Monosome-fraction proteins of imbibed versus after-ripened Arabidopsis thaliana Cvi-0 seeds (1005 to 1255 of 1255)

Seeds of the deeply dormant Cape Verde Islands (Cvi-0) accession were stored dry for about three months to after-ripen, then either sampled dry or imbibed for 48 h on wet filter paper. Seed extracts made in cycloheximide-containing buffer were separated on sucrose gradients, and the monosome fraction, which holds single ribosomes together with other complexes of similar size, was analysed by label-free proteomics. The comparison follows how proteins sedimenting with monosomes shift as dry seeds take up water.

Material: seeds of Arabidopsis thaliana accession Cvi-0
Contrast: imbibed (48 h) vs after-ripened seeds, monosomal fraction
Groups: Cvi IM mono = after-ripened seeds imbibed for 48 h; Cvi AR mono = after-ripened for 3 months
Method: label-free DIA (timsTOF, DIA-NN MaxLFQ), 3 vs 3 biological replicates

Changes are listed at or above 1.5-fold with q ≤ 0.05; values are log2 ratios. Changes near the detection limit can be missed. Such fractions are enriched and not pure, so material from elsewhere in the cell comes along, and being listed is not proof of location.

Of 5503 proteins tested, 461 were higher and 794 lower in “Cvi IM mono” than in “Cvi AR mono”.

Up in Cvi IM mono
VHA-H V-type proton ATPase subunit H  +0.8, 3/3 agree, q=0.03
ACO3 Aconitate hydratase 3, mitochondrial  +0.8, 3/3 agree, q=0.04
EXL3 Protein EXORDIUM-like 3  +0.8, 3/3 agree, q=0.05
CLPB4 Chaperone protein ClpB4, mitochondrial  +0.8, 3/3 agree, q=0.03
BXL4 Beta-D-xylosidase 4  +0.8, 3/3 agree, q=0.04
SDP6 Glycerol-3-phosphate dehydrogenase SDP6, mitochondrial  +0.8, 3/3 agree, q=0.04
At1g06550 3-hydroxyisobutyryl-CoA hydrolase-like protein 5  +0.7, 3/3 agree, q=0.05
NDB2 External alternative NAD(P)H-ubiquinone oxidoreductase B2, mitochondrial  +0.7, 3/3 agree, q=0.04
NODGS Nodulin/glutamine synthase-like protein  +0.7, 3/3 agree, q=0.03
FMT Clustered mitochondria protein  +0.7, 3/3 agree, q=0.05
TRAPPC8 Tetratricopeptide repeat (TPR)-like superfamily protein  +0.7, 3/3 agree, q=0.05
RGGC RGG repeats nuclear RNA binding protein C  +0.7, 3/3 agree, q=0.05
AGT2 Alanine--glyoxylate aminotransferase 2 homolog 1, mitochondrial  +0.7, 3/3 agree, q=0.04
F18E5.200 AT4g21580/F18E5_200  +0.7, 3/3 agree, q=0.04
ABH1 Nuclear cap-binding protein subunit 1  +0.7, 3/3 agree, q=0.04
At5g08670/At5g08690 ATP synthase subunit beta-1, mitochondrial  +0.7, 3/3 agree, q=0.03
THI1 Thiamine thiazole synthase, chloroplastic  +0.6, 3/3 agree, q=0.05

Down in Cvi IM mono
PPL1 PsbP-like protein 1, chloroplastic  -1.3, 3/3 agree, q=0.01
KINB2 SNF1-related protein kinase regulatory subunit beta-2  -1.3, 3/3 agree, q=0.01
At5g25070 Neurofilament light protein  -1.3, 3/3 agree, q=0.02
At5g58100 Transmembrane protein  -1.3, 3/3 agree, q=0.004
GSTT1 Glutathione S-transferase T1  -1.3, 3/3 agree, q=0.02
CYTB5-D Cytochrome B5 isoform D  -1.3, 3/3 agree, q=0.03
HCAR 7-hydroxymethyl chlorophyll a reductase, chloroplastic  -1.3, 3/3 agree, q=0.02
PAP27 Probable inactive purple acid phosphatase 27  -1.3, 3/3 agree, q=0.03
At1g54780 UPF0603 protein At1g54780, chloroplastic  -1.3, 3/3 agree, q=0.04
GSDA Guanosine deaminase  -1.3, 3/3 agree, q=0.04
DGAT1 Diacylglycerol O-acyltransferase 1  -1.3, 3/3 agree, q=0.03
OFUT30 O-fucosyltransferase 30  -1.2, 3/3 agree, q=0.01
GSTU17 Glutathione S-transferase U17  -1.2, 3/3 agree, q=0.02
HST1 Protein HASTY 1  -1.2, 3/3 agree, q=0.02
XEG113 Arabinosyltransferase XEG113  -1.2, 3/3 agree, q=0.01
At5g56590 Glucan endo-1,3-beta-glucosidase 13  -1.2, 3/3 agree, q=0.009
DL4130C Transmembrane protein  -1.2, 3/3 agree, q=0.008
PSBS Photosystem II 22 kDa protein, chloroplastic  -1.2, 3/3 agree, q=0.01
MXC9.22 AT5g12260/MXC9_22  -1.2, 3/3 agree, q=0.01
At2g35920 DExH-box ATP-dependent RNA helicase DExH1  -1.2, 3/3 agree, q=0.01
At5g20940 beta-glucosidase  -1.2, 3/3 agree, q=0.02
FUT12 Putative fucosyltransferase-like protein  -1.2, 3/3 agree, q=0.01
XXT4 Xyloglucan 6-xylosyltransferase 4  -1.2, 3/3 agree, q=0.04
AGO4 Protein argonaute 4  -1.2, 3/3 agree, q=0.02
TIF4A-3 Eukaryotic initiation factor 4A-3  -1.2, 2/2 agree, q=0.03
QQT2 GPN-loop GTPase QQT2  -1.2, 3/3 agree, q=0.01
RFC1 Replication factor C subunit 1  -1.2, 3/3 agree, q=0.03
KIN14E Kinesin-like protein KIN-14E  -1.2, 3/3 agree, q=0.02
TBL2 Protein trichome birefringence-like 2  -1.2, 3/3 agree, q=0.009
SEC10a/SEC10b Exocyst complex component SEC10a  -1.2, 3/3 agree, q=0.03
PKP2 Plastidial pyruvate kinase 2  -1.2, 3/3 agree, q=0.007
CHLP Geranylgeranyl diphosphate reductase, chloroplastic  -1.2, 3/3 agree, q=0.02
STP1 Sugar transport protein 1  -1.2, 2/2 agree, q=0.04
AXL1 NEDD8-activating enzyme E1 regulatory subunit AXL  -1.2, 3/3 agree, q=0.03
At4g27270/FQR1 Probable NAD(P)H dehydrogenase (quinone) FQR1-like 1  -1.2, 3/3 agree, q=0.01
PVA12 Vesicle-associated protein 1-2  -1.2, 3/3 agree, q=0.03
P4H2 Prolyl 4-hydroxylase 2  -1.2, 3/3 agree, q=0.01
At4g12980 Cytochrome b561 and DOMON domain-containing protein At4g12980  -1.2, 3/3 agree, q=0.03
At5g03820 GDSL esterase/lipase At5g03820  -1.2, 3/3 agree, q=0.02
At1g26850 Probable methyltransferase PMT2  -1.2, 3/3 agree, q=0.008
CDC48A/CDC48E/CDC48D Cell division control protein 48 homolog A  -1.2, 3/3 agree, q=0.007
SMC3 Structural maintenance of chromosomes protein 3  -1.2, 3/3 agree, q=0.01
RD21A Cysteine proteinase RD21A  -1.2, 3/3 agree, q=0.009
PATL1 Patellin-1  -1.2, 3/3 agree, q=0.008
At2g20010 Gls protein (DUF810)  -1.2, 3/3 agree, q=0.04
SAE2 SUMO-activating enzyme subunit 2  -1.2, 3/3 agree, q=0.02
CYTB5-E Cytochrome b5 isoform E  -1.2, 3/3 agree, q=0.02
AGO1 Protein argonaute 1  -1.2, 3/3 agree, q=0.01
At1g52780 RING-type E3 ubiquitin transferase  -1.2, 3/3 agree, q=0.03
At3g10250 AT3G10250 protein  -1.2, 3/3 agree, q=0.05
LPPG Lipid phosphate phosphatase gamma  -1.2, 3/3 agree, q=0.03
OSCA3.1 Hyperosmolality-gated Ca2+ permeable channel 3.1  -1.2, 3/3 agree, q=0.009
At5g25820 Exostosin family protein  -1.2, 2/2 agree, q=0.02
UPL6 E3 ubiquitin-protein ligase UPL6  -1.2, 2/2 agree, q=0.05
At3g55800 Sedoheptulose-1,7-bisphosphatase, chloroplastic  -1.2, 3/3 agree, q=0.01
At5g11700 Ephrin type-B receptor  -1.2, 3/3 agree, q=0.01
At2g37690 phosphoribosylaminoimidazole carboxylase  -1.2, 3/3 agree, q=0.008
TIF3C1 Eukaryotic translation initiation factor 3 subunit C  -1.2, 3/3 agree, q=0.02
At2g16940 Splicing factor, CC1-like protein  -1.2, 3/3 agree, q=0.02
PMK Phosphomevalonate kinase, peroxisomal  -1.2, 3/3 agree, q=0.01
COBL7 COBRA-like protein 7  -1.2, 3/3 agree, q=0.007
HEXO2 Beta-hexosaminidase 2  -1.2, 3/3 agree, q=0.04
At5g11960 Probable magnesium transporter NIPA9  -1.2, 3/3 agree, q=0.01
HRF1 HRF1 protein  -1.2, 3/3 agree, q=0.03
VLN2 Villin-2  -1.2, 3/3 agree, q=0.006
accD Acetyl-coenzyme A carboxylase carboxyl transferase subunit beta, chloroplastic  -1.2, 3/3 agree, q=0.03
ARC5 Dynamin-like protein ARC5  -1.1, 3/3 agree, q=0.04
SQS1 Squalene synthase 1  -1.1, 3/3 agree, q=0.01
EXO70A1 Exocyst complex component EXO70A1  -1.1, 3/3 agree, q=0.04
MTERF12 Mitochondrial transcription termination factor family protein  -1.1, 3/3 agree, q=0.04
DEK1 DEK domain-containing chromatin-associated protein 1  -1.1, 3/3 agree, q=0.04
FLA8 Fasciclin-like arabinogalactan protein 8  -1.1, 3/3 agree, q=0.01
GPX2 Probable glutathione peroxidase 2  -1.1, 3/3 agree, q=0.01
CSN1 COP9 signalosome complex subunit 1  -1.1, 3/3 agree, q=0.02
ATNPC1 Patched family protein  -1.1, 3/3 agree, q=0.03
BCCP2 Biotin carboxyl carrier protein of acetyl-CoA carboxylase 2, chloroplastic  -1.1, 3/3 agree, q=0.01
At3g56820 AT3g56820/T8M16_150  -1.1, 3/3 agree, q=0.01
S-ACP-DES5 Stearoyl-[acyl-carrier-protein] 9-desaturase 5, chloroplastic  -1.1, 3/3 agree, q=0.008
RFS4 Probable galactinol--sucrose galactosyltransferase 4  -1.1, 3/3 agree, q=0.02
At4g33110 S-adenosyl-L-methionine-dependent methyltransferases superfamily protein  -1.1, 3/3 agree, q=0.02
At2g20760 Clathrin light chain 1  -1.1, 3/3 agree, q=0.02
BGAL3 Beta-galactosidase 3  -1.1, 3/3 agree, q=0.01
ADG2 Glucose-1-phosphate adenylyltransferase large subunit 1, chloroplastic  -1.1, 3/3 agree, q=0.03
THA2 Probable low-specificity L-threonine aldolase 2  -1.1, 3/3 agree, q=0.008
PDS5C Sister chromatid cohesion protein PDS5 homolog C  -1.1, 3/3 agree, q=0.02
CEP1 KDEL-tailed cysteine endopeptidase CEP1  -1.1, 3/3 agree, q=0.04
PFP-ALPHA2 Pyrophosphate--fructose 6-phosphate 1-phosphotransferase subunit alpha 2  -1.1, 3/3 agree, q=0.03
GAPB Glyceraldehyde-3-phosphate dehydrogenase GAPB, chloroplastic  -1.1, 3/3 agree, q=0.01
At1g09580 Transmembrane emp24 domain-containing protein p24delta3  -1.1, 3/3 agree, q=0.02
VPS11 Vacuolar protein-sorting-associated protein 11 homolog  -1.1, 3/3 agree, q=0.03
At5g64030 Probable methyltransferase PMT26  -1.1, 3/3 agree, q=0.01
SMC5 Structural maintenance of chromosomes protein 5  -1.1, 2/2 agree, q=0.05
CSN4 COP9 signalosome complex subunit 4  -1.1, 3/3 agree, q=0.01
At5g52580 TBC1 domain family member 15  -1.1, 3/3 agree, q=0.02
SKI3 Tetratricopeptide repeat protein SKI3  -1.1, 3/3 agree, q=0.03
G6PD1 Glucose-6-phosphate 1-dehydrogenase 1, chloroplastic  -1.1, 3/3 agree, q=0.03
HCF136 Photosystem II stability/assembly factor HCF136, chloroplastic  -1.1, 3/3 agree, q=0.02
PAT1 Anthranilate phosphoribosyltransferase, chloroplastic  -1.1, 3/3 agree, q=0.04
GGAT1/GGAT2 Glutamate--glyoxylate aminotransferase 1  -1.1, 3/3 agree, q=0.01
At1g62060 UPF0540 protein At1g62060  -1.1, 3/3 agree, q=0.04
At3g51580 Transmembrane protein  -1.1, 3/3 agree, q=0.02
At4g36700 Vicilin-like seed storage protein At4g36700  -1.1, 3/3 agree, q=0.02
ATL6 E3 ubiquitin-protein ligase ATL6  -1.1, 3/3 agree, q=0.01
PRXQ Peroxiredoxin Q, chloroplastic  -1.1, 3/3 agree, q=0.02
PDP3 PWWP domain-containing protein 3  -1.1, 3/3 agree, q=0.03
GNT2 Alpha-1,6-mannosyl-glycoprotein 2-beta-N-acetylglucosaminyltransferase  -1.1, 3/3 agree, q=0.02
UGGT UDP-glucose:glycoprotein glucosyltransferase  -1.1, 3/3 agree, q=0.03
RABG3E Ras-related protein RABG3e  -1.1, 3/3 agree, q=0.01
ZW10 Centromere/kinetochore protein zw10 homolog  -1.0, 3/3 agree, q=0.04
MXC9.20 At5g12240  -1.0, 3/3 agree, q=0.05
SKS2 Monocopper oxidase-like protein SKS2  -1.0, 3/3 agree, q=0.01
DHNAT2 1,4-dihydroxy-2-naphthoyl-CoA thioesterase 2  -1.0, 3/3 agree, q=0.01
At3g12800 Peroxisomal 2,4-dienoyl-CoA reductase [(3E)-enoyl-CoA-producing]  -1.0, 3/3 agree, q=0.01
MTV1 Protein MODIFIED TRANSPORT TO THE VACUOLE 1  -1.0, 3/3 agree, q=0.03
LACS4 Long chain acyl-CoA synthetase 4  -1.0, 3/3 agree, q=0.04
GSTU4 Glutathione S-transferase U4  -1.0, 3/3 agree, q=0.02
At5g53310 AT5g53310/K19E1_11  -1.0, 2/2 agree, q=0.04
MEMB12 Membrin-12  -1.0, 3/3 agree, q=0.03
FAP3 Fatty-acid-binding protein 3, chloroplastic  -1.0, 3/3 agree, q=0.01
ASMT Acetylserotonin O-methyltransferase  -1.0, 3/3 agree, q=0.02
WNK6 Probable serine/threonine-protein kinase WNK6  -1.0, 3/3 agree, q=0.03
CAC2 Biotin carboxylase, chloroplastic  -1.0, 3/3 agree, q=0.03
RPS12C Small ribosomal subunit protein eS12y  -1.0, 3/3 agree, q=0.03
At1g17620 At1g17620/F11A6_23  -1.0, 2/2 agree, q=0.03
SWI3B SWI/SNF complex subunit SWI3B  -1.0, 3/3 agree, q=0.03
KAS2 3-oxoacyl-[acyl-carrier-protein] synthase II, chloroplastic  -1.0, 3/3 agree, q=0.04
MOR1 Protein MOR1  -1.0, 3/3 agree, q=0.04
VPS34 Phosphatidylinositol 3-kinase VPS34  -1.0, 3/3 agree, q=0.02
DEGP1 Protease Do-like 1, chloroplastic  -1.0, 3/3 agree, q=0.02
ZDP Polynucleotide 3'-phosphatase ZDP  -1.0, 3/3 agree, q=0.03
CYP702A6 Cytochrome P450, family 702, subfamily A, polypeptide 6  -1.0, 3/3 agree, q=0.03
MBG8.14 Inositol-1,4,5-trisphosphate 5-phosphatase  -1.0, 3/3 agree, q=0.02
SSL2 Protein STRICTOSIDINE SYNTHASE-LIKE 2  -1.0, 3/3 agree, q=0.03
NFD4 Protein NUCLEAR FUSION DEFECTIVE 4  -1.0, 3/3 agree, q=0.01
GLT1 Glutamate synthase 1 [NADH], chloroplastic  -1.0, 3/3 agree, q=0.02
VSR1 Vacuolar-sorting receptor 1  -1.0, 3/3 agree, q=0.02
LSMT-L [Fructose-bisphosphate aldolase]-lysine N-methyltransferase, chloroplastic  -1.0, 3/3 agree, q=0.04
At2g04690 Pyridoxamine 5'-phosphate oxidase family protein  -1.0, 3/3 agree, q=0.04
TIC21 Protein TIC 21, chloroplastic  -1.0, 3/3 agree, q=0.04
RAR1 Cysteine and histidine-rich domain-containing protein RAR1  -1.0, 3/3 agree, q=0.04
GAPA1/GAPA2 Glyceraldehyde-3-phosphate dehydrogenase GAPA1, chloroplastic  -1.0, 3/3 agree, q=0.02
PP2AB2 Serine/threonine protein phosphatase 2A 55 kDa regulatory subunit B beta isoform  -1.0, 3/3 agree, q=0.04
CAC3 Acetyl-coenzyme A carboxylase carboxyl transferase subunit alpha, chloroplastic  -1.0, 3/3 agree, q=0.02
NRPB2 DNA-directed RNA polymerase II subunit 2  -1.0, 3/3 agree, q=0.05
PPT1 Phosphoenolpyruvate/phosphate translocator 1, chloroplastic  -1.0, 3/3 agree, q=0.01
CDC48D Cell division control protein 48 homolog D  -1.0, 3/3 agree, q=0.04
At5g06290 2-Cys peroxiredoxin BAS1-like, chloroplastic  -1.0, 3/3 agree, q=0.02
At1g16860 Uncharacterized membrane protein At1g16860  -1.0, 3/3 agree, q=0.03
At3g12180 Protein cornichon homolog 1  -1.0, 3/3 agree, q=0.03
RNJ Ribonuclease J  -1.0, 3/3 agree, q=0.02
CLH2 Chlorophyllase-2  -1.0, 3/3 agree, q=0.02
TIF3H1 Eukaryotic translation initiation factor 3 subunit H  -1.0, 3/3 agree, q=0.02
At1g65020 At1g65020  -1.0, 3/3 agree, q=0.02
PHYB Phytochrome B  -1.0, 3/3 agree, q=0.02
PPOX2 Protoporphyrinogen oxidase 2, chloroplastic/mitochondrial  -1.0, 3/3 agree, q=0.03
APXT L-ascorbate peroxidase T, chloroplastic  -1.0, 3/3 agree, q=0.02
RBL20 Rhomboid-like protein 20  -1.0, 3/3 agree, q=0.03
CLB Calcium-dependent lipid-binding protein  -1.0, 3/3 agree, q=0.02
PME36 Probable pectinesterase/pectinesterase inhibitor 36  -0.9, 3/3 agree, q=0.04
CCP1 AT2G34560 protein  -0.9, 3/3 agree, q=0.02
SCPL26 Serine carboxypeptidase-like 26  -0.9, 3/3 agree, q=0.04
BGLC3 Glycosyl hydrolase family protein  -0.9, 3/3 agree, q=0.03
BGLU44 Beta-glucosidase 44  -0.9, 3/3 agree, q=0.03
PAP10 Probable plastid-lipid-associated protein 10, chloroplastic  -0.9, 3/3 agree, q=0.02
PSBP1 Oxygen-evolving enhancer protein 2-1, chloroplastic  -0.9, 3/3 agree, q=0.02
At4g03020 LEC14B homolog  -0.9, 3/3 agree, q=0.04
At3g21400 Dynein beta chain, ciliary protein  -0.9, 3/3 agree, q=0.03
MJC20.20 Dbj|BAA84809.1  -0.9, 3/3 agree, q=0.02
PVA11 Vesicle-associated protein 1-1  -0.9, 3/3 agree, q=0.03
YKT61 VAMP-like protein YKT61  -0.9, 3/3 agree, q=0.04
XTH11 Probable xyloglucan endotransglucosylase/hydrolase protein 11  -0.9, 3/3 agree, q=0.03
GPAT9 Glycerol-3-phosphate acyltransferase 9  -0.9, 3/3 agree, q=0.03
At1g61670 Lung seven transmembrane receptor family protein  -0.9, 3/3 agree, q=0.02
GGAT2 Glutamate--glyoxylate aminotransferase 2  -0.9, 3/3 agree, q=0.02
AVPL1/AVPL2 Pyrophosphate-energized membrane proton pump 2  -0.9, 3/3 agree, q=0.02
At3g57890 TBCC domain-containing protein 1  -0.9, 3/3 agree, q=0.02
MNA5.1 LMBR1-like membrane protein  -0.9, 3/3 agree, q=0.02
RAN1 Copper-transporting ATPase RAN1  -0.9, 3/3 agree, q=0.03
CYP38 Peptidyl-prolyl cis-trans isomerase CYP38, chloroplastic  -0.9, 3/3 agree, q=0.02
VPS26B Vacuolar protein sorting-associated protein 26B  -0.9, 3/3 agree, q=0.02
At5g12940 Leucine-rich repeat (LRR) family protein  -0.9, 3/3 agree, q=0.03
PHS1 Alpha-glucan phosphorylase 1  -0.9, 3/3 agree, q=0.03
CALS11/CALS12 Callose synthase 11  -0.9, 3/3 agree, q=0.03
At1g62640 Beta-ketoacyl-[acyl-carrier-protein] synthase III, chloroplastic  -0.9, 3/3 agree, q=0.04
At1g28350 Tyrosine--tRNA ligase 2, cytoplasmic  -0.9, 3/3 agree, q=0.02
P5CSB Delta-1-pyrroline-5-carboxylate synthase B  -0.9, 3/3 agree, q=0.03
NCBP Eukaryotic translation initiation factor NCBP  -0.9, 3/3 agree, q=0.05
GAPA2 Glyceraldehyde-3-phosphate dehydrogenase GAPA2, chloroplastic  -0.9, 3/3 agree, q=0.03
FAB2 Stearoyl-[acyl-carrier-protein] 9-desaturase 7, chloroplastic  -0.9, 3/3 agree, q=0.02
At4g34480 Glucan endo-1,3-beta-glucosidase 7  -0.9, 3/3 agree, q=0.04
AGP31 Non-classical arabinogalactan protein 31  -0.9, 3/3 agree, q=0.03
AAE1 Butanoate--CoA ligase AAE1  -0.9, 3/3 agree, q=0.05
AHA1 ATPase 1, plasma membrane-type  -0.9, 3/3 agree, q=0.03
CPSF160 Cleavage and polyadenylation specificity factor subunit 1  -0.9, 3/3 agree, q=0.05
GLDP1 Glycine dehydrogenase (decarboxylating) 1, mitochondrial  -0.9, 3/3 agree, q=0.02
AOP3 2-oxoglutarate-dependent dioxygenase AOP3  -0.9, 3/3 agree, q=0.03
At5g15270 RNA-binding KH domain-containing protein  -0.9, 3/3 agree, q=0.04
PKP1 Plastidial pyruvate kinase 1, chloroplastic  -0.9, 3/3 agree, q=0.02
SDF2 Stromal cell-derived factor 2-like protein  -0.9, 3/3 agree, q=0.05
LIG1 DNA ligase 1  -0.8, 3/3 agree, q=0.04
CRWN1 Protein CROWDED NUCLEI 1  -0.8, 3/3 agree, q=0.04
JMJ30 Lysine-specific demethylase JMJ30  -0.8, 3/3 agree, q=0.04
rbcL Ribulose bisphosphate carboxylase large chain  -0.8, 3/3 agree, q=0.03
RABC2A Ras-related protein RABC2a  -0.8, 3/3 agree, q=0.03
QPT Nicotinate-nucleotide pyrophosphorylase [carboxylating], chloroplastic  -0.8, 3/3 agree, q=0.04
CYP714A1 Cytochrome P450 714A1  -0.8, 3/3 agree, q=0.03
PME1 Pectinesterase 1  -0.8, 3/3 agree, q=0.04
CHC2/CHC1 Clathrin heavy chain 2  -0.8, 3/3 agree, q=0.05
STA1 Protein STABILIZED1  -0.8, 3/3 agree, q=0.03
T19K24.17 Molybdenum cofactor sulfurase family protein  -0.8, 3/3 agree, q=0.04
F17O14.7 AT3g08600/F17O14_7  -0.8, 3/3 agree, q=0.04
HSP70-2 Heat shock 70 kDa protein 2  -0.8, 3/3 agree, q=0.03
MCI2.1 P-loop containing nucleoside triphosphate hydrolases superfamily protein  -0.8, 3/3 agree, q=0.03
HDC1 Zinc finger CCCH domain protein  -0.8, 3/3 agree, q=0.03
BAS1/At5g06290 2-Cys peroxiredoxin BAS1, chloroplastic  -0.8, 3/3 agree, q=0.04
PP2AA2 Serine/threonine-protein phosphatase 2A 65 kDa regulatory subunit A beta isoform  -0.8, 3/3 agree, q=0.03
ACA8 Calcium-transporting ATPase 8, plasma membrane-type  -0.8, 3/3 agree, q=0.03
AAE18 Probable acyl-activating enzyme 18, peroxisomal  -0.8, 3/3 agree, q=0.04
ARID5 AT-rich interactive domain-containing protein 5  -0.8, 3/3 agree, q=0.05
HDT3 Histone deacetylase HDT3  -0.8, 3/3 agree, q=0.04
ENODL14 Early nodulin-like protein 14  -0.8, 3/3 agree, q=0.05
SCAMP4 Secretory carrier-associated membrane protein 4  -0.8, 3/3 agree, q=0.03
F26K9_160 AT3g62730/F26K9_160  -0.8, 3/3 agree, q=0.04
PME59 Probable pectinesterase/pectinesterase inhibitor 59  -0.8, 3/3 agree, q=0.04
DDB1A DNA damage-binding protein 1a  -0.8, 3/3 agree, q=0.04
At3g04600 Tryptophan--tRNA ligase, cytoplasmic  -0.7, 3/3 agree, q=0.03
TMK3 Receptor-like kinase TMK3  -0.7, 3/3 agree, q=0.05
At3g03320 At3g03320  -0.7, 3/3 agree, q=0.05
TIF4A-2 Eukaryotic initiation factor 4A-2  -0.7, 3/3 agree, q=0.04
DDB1B DNA damage-binding protein 1b  -0.7, 3/3 agree, q=0.05
At3g02740 Eukaryotic aspartyl protease family protein  -0.7, 3/3 agree, q=0.04
CALS9 Callose synthase 9  -0.7, 3/3 agree, q=0.05
S-ACP-DES1 Stearoyl-[acyl-carrier-protein] 9-desaturase 1, chloroplastic  -0.6, 3/3 agree, q=0.05
At1g05150 Uncharacterized TPR repeat-containing protein At1g05150  -0.6, 3/3 agree, q=0.05